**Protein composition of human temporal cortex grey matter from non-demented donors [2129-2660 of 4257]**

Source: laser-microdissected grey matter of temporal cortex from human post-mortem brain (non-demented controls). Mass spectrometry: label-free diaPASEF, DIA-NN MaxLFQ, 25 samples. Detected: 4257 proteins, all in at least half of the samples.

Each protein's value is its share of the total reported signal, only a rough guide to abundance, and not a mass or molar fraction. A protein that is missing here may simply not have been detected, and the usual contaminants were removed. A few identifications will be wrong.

- ZMPSTE24 — 44 ppm
- GRSF1 — 44 ppm
- VWA8 — 44 ppm
- AGT — 44 ppm
- RPL28 — 44 ppm
- LRRC7 — 44 ppm, found in 24 of 25
- CCAR2 — 44 ppm
- KIAA1549 — 44 ppm
- RAB30 — 44 ppm
- SNRPD3 — 44 ppm
- TAGLN2 — 43 ppm
- PRTFDC1 — 43 ppm, found in 14 of 25
- COPG2 — 43 ppm, found in 23 of 25
- RALGAPB — 43 ppm, found in 23 of 25
- SLC25A13 — 43 ppm
- TNPO3 — 43 ppm, found in 23 of 25
- CHMP7 — 43 ppm
- ASIC1 — 43 ppm, found in 23 of 25
- RABGAP1 — 43 ppm, found in 23 of 25
- BCL2L2 — 43 ppm
- VPS13C — 43 ppm
- SEZ6L2 — 43 ppm
- SH3KBP1 — 43 ppm
- NAP1L5 — 43 ppm
- PITPNM1 — 43 ppm, found in 24 of 25
- WNK2 — 43 ppm
- STX6 — 43 ppm
- SNPH — 43 ppm
- MTMR6 — 43 ppm, found in 24 of 25
- SPATA2 — 43 ppm
- IGBP1 — 43 ppm
- SORL1 — 42 ppm
- MTMR9 — 42 ppm
- NCOA7 — 42 ppm
- COQ5 — 42 ppm
- DHX30 — 42 ppm
- L2HGDH — 42 ppm
- RTCB — 42 ppm
- EMC2 — 42 ppm
- IGKC — 42 ppm, found in 24 of 25
- CSK — 42 ppm
- PPM1E — 42 ppm
- TMEM70 — 42 ppm
- OSTF1 — 42 ppm
- SDCBP — 42 ppm
- KIF3C/KIF3B — 42 ppm
- TDRKH — 42 ppm
- DOCK4 — 42 ppm, found in 24 of 25
- ARPC5 — 42 ppm
- GHITM — 42 ppm
- TPPP3 — 42 ppm
- PSMB6 — 42 ppm
- GPSM1 — 42 ppm, found in 23 of 25
- PPM1F — 42 ppm
- PSMA3 — 42 ppm
- ICA1 — 41 ppm, found in 23 of 25
- NF1 — 41 ppm, found in 24 of 25
- TJP2 — 41 ppm
- MAP6D1 — 41 ppm
- ACP2 — 41 ppm
- COG3 — 41 ppm, found in 16 of 25
- NTPCR — 41 ppm
- RPS6 — 41 ppm
- RAB9B — 41 ppm
- EIF2S3 — 41 ppm
- SUGP2 — 41 ppm, found in 23 of 25
- TSC2 — 41 ppm
- NELL2 — 41 ppm
- PNPT1 — 41 ppm
- SEC61B — 41 ppm, found in 24 of 25
- PI4K2A — 41 ppm
- UBQLN2 — 41 ppm
- GRK2 — 41 ppm
- VIPAS39 — 41 ppm
- BTN3A3 — 41 ppm
- MYO3B — 41 ppm, found in 21 of 25
- NDUFAF3 — 41 ppm
- USP10 — 41 ppm
- REPS2 — 41 ppm, found in 24 of 25
- CHORDC1 — 41 ppm
- RSU1 — 40 ppm
- GSDME — 40 ppm
- PTGFRN — 40 ppm
- TM7SF2 — 40 ppm
- FAM120A — 40 ppm, found in 24 of 25
- MOB2 — 40 ppm
- PSMA6 — 40 ppm
- PRKAR1A — 40 ppm
- DDX19A — 40 ppm
- HAX1 — 40 ppm
- MRPL47 — 40 ppm, found in 19 of 25
- STT3A — 40 ppm, found in 24 of 25
- PPOX — 40 ppm
- CCDC127 — 40 ppm
- DDX42 — 40 ppm, found in 24 of 25
- SYNGR2 — 40 ppm
- RETREG2 — 40 ppm
- CYP46A1 — 40 ppm
- GOPC — 40 ppm, found in 23 of 25
- PREX1 — 40 ppm, found in 24 of 25
- EIF3H — 40 ppm
- UBLCP1 — 40 ppm
- ARPIN — 40 ppm
- KALRN — 40 ppm, found in 24 of 25
- GABRB3 — 40 ppm
- CARM1 — 40 ppm, found in 24 of 25
- WDR82 — 40 ppm, found in 24 of 25
- RABGGTB — 40 ppm
- PLCXD3 — 40 ppm
- BCKDK — 39 ppm
- TRAPPC14 — 39 ppm, found in 23 of 25
- STX17 — 39 ppm
- RAB9A — 39 ppm
- WDR77 — 39 ppm
- PAM16 — 39 ppm
- STT3B — 39 ppm
- COQ10B — 39 ppm
- COL18A1 — 39 ppm
- CSNK1G2/CSNK1G1/CSNK1G3 — 39 ppm
- ATG2B — 39 ppm
- ARFGAP2 — 39 ppm
- DGKA — 39 ppm, found in 24 of 25
- TNIK — 39 ppm
- NUDCD2 — 39 ppm
- EMC3 — 39 ppm
- SNX15 — 39 ppm, found in 24 of 25
- ACOT8 — 39 ppm
- NOVA2 — 39 ppm
- TAB1 — 39 ppm
- WDFY3 — 39 ppm, found in 23 of 25
- ERGIC1 — 39 ppm
- PRKAB2 — 39 ppm
- PSMA5 — 39 ppm
- GRM1 — 39 ppm, found in 24 of 25
- SHISA7 — 39 ppm
- DLGAP4 — 39 ppm
- ACP1 — 39 ppm
- TOMM40L — 38 ppm
- NUMB — 38 ppm, found in 24 of 25
- PGBD5 — 38 ppm
- PTPRN2 — 38 ppm
- RPL21 — 38 ppm
- CNTNAP5 — 38 ppm
- SETD3 — 38 ppm, found in 24 of 25
- AGFG1 — 38 ppm
- ARHGEF12 — 38 ppm
- ARHGAP23 — 38 ppm
- SESTD1 — 38 ppm, found in 23 of 25
- AP3M1 — 38 ppm
- FBLL1 — 38 ppm
- TRIM32 — 38 ppm, found in 23 of 25
- VPS18 — 38 ppm, found in 23 of 25
- ABCE1 — 38 ppm
- BRINP1 — 38 ppm
- APLP1 — 38 ppm
- NCK1 — 38 ppm
- GNAL — 38 ppm, found in 23 of 25
- CA14 — 38 ppm
- MARK1 — 38 ppm
- NDUFAF4 — 38 ppm
- HDHD3 — 38 ppm, found in 23 of 25
- SKIC3 — 38 ppm, found in 23 of 25
- PSD — 38 ppm
- ATG4B — 38 ppm
- LMBRD2 — 38 ppm
- DOCK3 — 38 ppm, found in 23 of 25
- DNAJC30 — 38 ppm
- CLIC1 — 38 ppm
- ALG2 — 38 ppm
- DGKZ — 38 ppm, found in 23 of 25
- B4GAT1 — 38 ppm
- AIMP1 — 38 ppm
- SLC22A23 — 37 ppm, found in 24 of 25
- INF2 — 37 ppm
- GYG1 — 37 ppm
- NRBP2 — 37 ppm
- SNRNP200 — 37 ppm
- PPP1CA — 37 ppm
- RPTOR — 37 ppm, found in 24 of 25
- APOOL — 37 ppm
- D2HGDH — 37 ppm
- PIKFYVE — 37 ppm, found in 23 of 25
- UBE3C — 37 ppm, found in 23 of 25
- MRPL37 — 37 ppm
- KRAS — 37 ppm, found in 24 of 25
- LMO7 — 37 ppm
- TBC1D10B — 37 ppm
- JAKMIP1 — 37 ppm, found in 23 of 25
- CERS1 — 37 ppm
- IFIT3 — 37 ppm, found in 22 of 25
- PLGRKT — 37 ppm, found in 24 of 25
- CHMP1A — 37 ppm, found in 24 of 25
- MYLK — 37 ppm
- RALB — 37 ppm
- SEZ6L — 37 ppm
- UPF2 — 37 ppm, found in 23 of 25
- ELMO2 — 37 ppm
- CHN1 — 37 ppm, found in 24 of 25
- SRPK2 — 37 ppm
- LGALSL — 37 ppm
- KTN1 — 37 ppm
- MAIP1 — 37 ppm
- QPRT — 37 ppm, found in 21 of 25
- HSPBP1 — 37 ppm
- GRID1 — 37 ppm
- NUDT16 — 37 ppm, found in 14 of 25
- SPG7 — 37 ppm
- SLC25A14 — 37 ppm
- ABHD11 — 36 ppm
- MICU3 — 36 ppm
- PPP1CC/PPP1CA/PPP1CB — 36 ppm
- DDX23 — 36 ppm, found in 24 of 25
- GTF2I — 36 ppm
- EIF3D — 36 ppm
- EFNB3 — 36 ppm
- EIF3B — 36 ppm
- MTHFD1L — 36 ppm, found in 23 of 25
- RYR1/RYR2 — 36 ppm, found in 23 of 25
- PRKAG2 — 36 ppm
- DYNLRB1 — 36 ppm
- APPL2 — 36 ppm
- EGFR — 36 ppm
- SCN1A — 36 ppm
- SURF1 — 36 ppm
- MLYCD — 36 ppm
- HSPE1 — 36 ppm
- UNC13B/UNC13A — 36 ppm, found in 23 of 25
- ARHGEF11 — 36 ppm, found in 24 of 25
- PITPNB — 36 ppm
- SART3 — 36 ppm
- VCPIP1 — 36 ppm, found in 23 of 25
- ADGRB3 — 36 ppm, found in 24 of 25
- CTPS1 — 36 ppm
- ARRB2 — 36 ppm, found in 23 of 25
- MCAM — 36 ppm
- TBC1D23 — 36 ppm, found in 23 of 25
- SLC25A42 — 36 ppm
- P2RY12 — 36 ppm
- STK25/STK24 — 36 ppm
- EIF2S2 — 36 ppm
- DIP2B — 36 ppm
- SCO2 — 36 ppm
- RUFY2 — 36 ppm
- MRPS22 — 36 ppm
- TINAGL1 — 36 ppm
- TBK1 — 36 ppm
- DAB2IP — 36 ppm
- GALE — 36 ppm
- BMPR2 — 36 ppm
- GABRB1 — 36 ppm
- PPM1A — 35 ppm
- NPTX2 — 35 ppm
- RAP1B — 35 ppm
- FLII — 35 ppm, found in 24 of 25
- AIDA — 35 ppm
- LMNB1 — 35 ppm
- ECHDC1 — 35 ppm
- LHPP — 35 ppm, found in 24 of 25
- TAPT1 — 35 ppm
- PHKB — 35 ppm, found in 23 of 25
- MYO1C — 35 ppm, found in 24 of 25
- ACYP2 — 35 ppm
- EIF2B4 — 35 ppm
- NLGN2 — 35 ppm
- IPO9 — 35 ppm
- SYNM — 35 ppm
- RABGEF1 — 35 ppm
- VPS4B — 35 ppm
- STARD10 — 35 ppm, found in 23 of 25
- TPM1 — 35 ppm, found in 24 of 25
- ARHGAP5 — 35 ppm, found in 23 of 25
- GYS1 — 35 ppm
- ACOX1 — 35 ppm, found in 23 of 25
- WDR17 — 35 ppm, found in 23 of 25
- WDR91 — 35 ppm
- CSNK1D/CSNK1E — 35 ppm
- PFDN2 — 35 ppm
- BRI3BP — 34 ppm
- TPM4 — 34 ppm
- PPCS — 34 ppm
- CCDC43 — 34 ppm
- EPN2 — 34 ppm
- TNPO2 — 34 ppm
- CPNE1 — 34 ppm
- UBQLN1 — 34 ppm, found in 23 of 25
- TENM2 — 34 ppm
- SLC15A2 — 34 ppm, found in 23 of 25
- CDH10 — 34 ppm
- PSMA2 — 34 ppm
- AP3B1 — 34 ppm
- PRKCD — 34 ppm
- GFM1 — 34 ppm
- MOGS — 34 ppm
- NARS2 — 34 ppm
- PITPNM2 — 34 ppm, found in 24 of 25
- PTGES3 — 34 ppm
- SEMA4D — 34 ppm
- NQO1 — 34 ppm, found in 24 of 25
- AACS — 34 ppm, found in 24 of 25
- SLC25A10 — 34 ppm
- SNX32 — 34 ppm
- FABP5 — 34 ppm, found in 21 of 25
- FAM114A2 — 34 ppm
- CRACDL — 34 ppm
- YARS2 — 34 ppm
- APRT — 34 ppm
- GLTP — 34 ppm
- COMTD1 — 34 ppm, found in 24 of 25
- BAX — 34 ppm
- SIK3 — 34 ppm, found in 24 of 25
- FAAH — 34 ppm, found in 24 of 25
- CDK5RAP3 — 34 ppm
- KPNA6 — 34 ppm, found in 23 of 25
- PGP — 34 ppm, found in 23 of 25
- AKAP5 — 34 ppm
- PSIP1 — 33 ppm
- PDE1C — 33 ppm
- PLEKHA5 — 33 ppm, found in 23 of 25
- TMEM106B — 33 ppm
- COL6A1 — 33 ppm
- SYT11 — 33 ppm
- PRPS1 — 33 ppm
- CLPB — 33 ppm
- KHSRP — 33 ppm
- CPNE5 — 33 ppm
- GMPPB — 33 ppm
- ELOC — 33 ppm
- KHDRBS3 — 33 ppm
- ALDH1B1 — 33 ppm
- UTRN — 33 ppm, found in 23 of 25
- FXYD6 — 33 ppm
- P2RX7 — 33 ppm, found in 24 of 25
- PGM3 — 33 ppm
- LETMD1 — 33 ppm
- GCDH — 33 ppm
- ASPH — 33 ppm
- SEC13 — 33 ppm, found in 24 of 25
- CALCOCO1 — 33 ppm
- DHX15 — 33 ppm
- SSRP1 — 33 ppm
- MTPN — 33 ppm
- PLEKHA6 — 33 ppm
- SEC23IP — 33 ppm, found in 23 of 25
- GCN1 — 33 ppm
- ECH1 — 33 ppm
- PTGR2 — 33 ppm, found in 24 of 25
- CDK18 — 33 ppm
- PPA1 — 33 ppm
- TM9SF2 — 33 ppm
- PSKH2 — 33 ppm, found in 15 of 25
- TMEM94 — 33 ppm, found in 23 of 25
- PLXNB2 — 33 ppm
- CPD — 33 ppm
- SMCR8 — 33 ppm, found in 23 of 25
- NMT1 — 33 ppm
- WASH3P/WASH2P — 33 ppm, found in 21 of 25
- SLC30A1 — 33 ppm, found in 24 of 25
- SPRYD7 — 32 ppm
- PLXNB1 — 32 ppm
- C11orf68 — 32 ppm
- RANBP9 — 32 ppm, found in 24 of 25
- PPFIA4 — 32 ppm, found in 23 of 25
- SLC9A1 — 32 ppm
- EIF5A — 32 ppm
- ENTPD2 — 32 ppm, found in 23 of 25
- SFXN4 — 32 ppm, found in 24 of 25
- MTIF2 — 32 ppm, found in 23 of 25
- LIMK1 — 32 ppm, found in 23 of 25
- ACAT2 — 32 ppm, found in 24 of 25
- U2AF2 — 32 ppm
- TRAPPC10 — 32 ppm, found in 24 of 25
- DAGLB — 32 ppm, found in 23 of 25
- PITPNC1 — 32 ppm
- DENND10 — 32 ppm
- CRK — 32 ppm, found in 24 of 25
- ANKRD29 — 32 ppm
- CLIP1 — 32 ppm
- KCNC1 — 32 ppm, found in 24 of 25
- EIF4A3 — 32 ppm
- STS — 32 ppm
- BLMH — 32 ppm, found in 23 of 25
- C6orf136 — 32 ppm, found in 24 of 25
- PEPD — 32 ppm
- DHRS4 — 32 ppm, found in 20 of 25
- PITPNM3 — 32 ppm, found in 23 of 25
- SCP2 — 32 ppm
- GFRA2 — 32 ppm
- SGSM1 — 32 ppm, found in 24 of 25
- TPR — 32 ppm
- IFT27 — 32 ppm
- AMER2 — 32 ppm
- KIF16B — 32 ppm, found in 21 of 25
- NEMF — 32 ppm
- RASGRF1 — 32 ppm, found in 23 of 25
- ARVCF — 32 ppm, found in 23 of 25
- SSB — 32 ppm
- GNPDA1 — 32 ppm
- DIP2C — 32 ppm
- PSME2 — 32 ppm
- AP3S2 — 32 ppm
- THRAP3 — 32 ppm
- ATG9A — 32 ppm, found in 23 of 25
- ATP2C1 — 32 ppm
- ACSS2 — 32 ppm, found in 23 of 25
- PANK1/PANK2 — 32 ppm
- PDK1 — 31 ppm
- RNMT — 31 ppm, found in 24 of 25
- AJM1 — 31 ppm, found in 23 of 25
- Mgu — 31 ppm, found in 24 of 25
- FRRS1L — 31 ppm
- SPIRE1 — 31 ppm, found in 23 of 25
- CLUH — 31 ppm, found in 23 of 25
- SIRT5 — 31 ppm
- ICA1L — 31 ppm, found in 22 of 25
- CBS — 31 ppm
- TRIM9 — 31 ppm, found in 23 of 25
- VPS35L — 31 ppm, found in 24 of 25
- DDRGK1 — 31 ppm
- PISD — 31 ppm
- DENR — 31 ppm, found in 24 of 25
- MRPS27 — 31 ppm
- UAP1 — 31 ppm, found in 22 of 25
- GCA — 31 ppm
- ACSL1 — 31 ppm
- MTSS2 — 31 ppm
- YIF1B — 31 ppm
- CAND2 — 31 ppm, found in 24 of 25
- PNP — 31 ppm, found in 24 of 25
- TAX1BP1 — 31 ppm, found in 24 of 25
- RAB37 — 31 ppm
- NRN1 — 31 ppm
- AARS2 — 31 ppm, found in 24 of 25
- STXBP5L — 31 ppm
- EFR3A — 31 ppm
- KYAT1 — 31 ppm
- SKIC8 — 31 ppm
- MARK4 — 31 ppm, found in 23 of 25
- NOP56 — 31 ppm
- GAMT — 31 ppm, found in 24 of 25
- AKAP10 — 31 ppm, found in 23 of 25
- ACSF3 — 31 ppm
- OGFR — 31 ppm, found in 24 of 25
- PGAM5 — 31 ppm
- TOR1A — 30 ppm
- ERMP1 — 30 ppm
- PSME1 — 30 ppm, found in 24 of 25
- GFUS — 30 ppm
- PDE4D — 30 ppm, found in 24 of 25
- NLGN3 — 30 ppm
- TP53BP1 — 30 ppm, found in 24 of 25
- GLO1 — 30 ppm, found in 20 of 25
- QNG1 — 30 ppm
- RGS12 — 30 ppm
- RPA1 — 30 ppm
- PURB — 30 ppm
- CNK3/IPCEF1/IPCEF1 — 30 ppm
- DNAJB11 — 30 ppm
- EIF4E — 30 ppm
- DNAJC19 — 30 ppm, found in 24 of 25
- RGS7BP — 30 ppm
- ANKRD24 — 30 ppm, found in 22 of 25
- CA1 — 30 ppm, found in 22 of 25
- ACADS — 30 ppm
- TRNT1 — 30 ppm
- MTMR7 — 30 ppm, found in 23 of 25
- TAOK2 — 30 ppm, found in 23 of 25
- ABCF1 — 30 ppm, found in 24 of 25
- FXN — 30 ppm
- EIF6 — 30 ppm, found in 22 of 25
- VPS39 — 30 ppm, found in 23 of 25
- MPC1 — 30 ppm
- IRS2 — 30 ppm, found in 23 of 25
- NUP205 — 30 ppm
- PLCD3 — 30 ppm, found in 23 of 25
- MRTFB — 30 ppm
- STK38L — 30 ppm
- IGHA1/IGHA2 — 30 ppm, found in 21 of 25
- BCAR1 — 30 ppm
- CBARP — 30 ppm
- SIGMAR1 — 30 ppm, found in 19 of 25
- TMEM132A — 30 ppm
- EIF5B — 30 ppm
- CIAO3 — 30 ppm, found in 24 of 25
- M6PR — 29 ppm
- DAAM2 — 29 ppm
- CACYBP — 29 ppm
- CHM — 29 ppm, found in 23 of 25
- PRPSAP2 — 29 ppm
- NAA15 — 29 ppm
- ENTPD3 — 29 ppm
- NEK7 — 29 ppm, found in 24 of 25
- C9orf72 — 29 ppm, found in 24 of 25
- DRG2 — 29 ppm
- IDE — 29 ppm
- PTPRT — 29 ppm
- PIGS — 29 ppm
- GIPC1 — 29 ppm
- NELFB — 29 ppm, found in 14 of 25
- GPC4 — 29 ppm
- MVD — 29 ppm, found in 24 of 25
- CMTM4 — 29 ppm
- TERF2IP — 29 ppm
- H1-4/H1-3/H1-2 — 29 ppm
- IQGAP1 — 29 ppm
- BCAT1 — 29 ppm, found in 22 of 25
- RAB31 — 29 ppm
- NAA35 — 29 ppm, found in 23 of 25
- COPS5 — 29 ppm
- SRPRB — 29 ppm
- COL6A2 — 29 ppm, found in 23 of 25
- PHYHD1 — 29 ppm, found in 22 of 25
- GLG1 — 29 ppm
- PLA2G6 — 29 ppm
- PSD2 — 29 ppm, found in 23 of 25
- ITSN2 — 29 ppm, found in 23 of 25
- TGFBRAP1 — 29 ppm, found in 23 of 25
- MAGI2 — 29 ppm
- TIMM29 — 29 ppm
- USP31 — 29 ppm, found in 23 of 25
- ADAM11 — 29 ppm
- TACO1 — 29 ppm
- NUDT2 — 29 ppm, found in 24 of 25
- RNF123 — 29 ppm, found in 24 of 25
- NTNG2 — 29 ppm
- DIAPH2 — 29 ppm
- RNF214 — 28 ppm, found in 23 of 25
- NOP58 — 28 ppm
- ERO1A — 28 ppm
- ANK1 — 28 ppm
- SHANK1 — 28 ppm
- SIRT3 — 28 ppm
- EFTUD2 — 28 ppm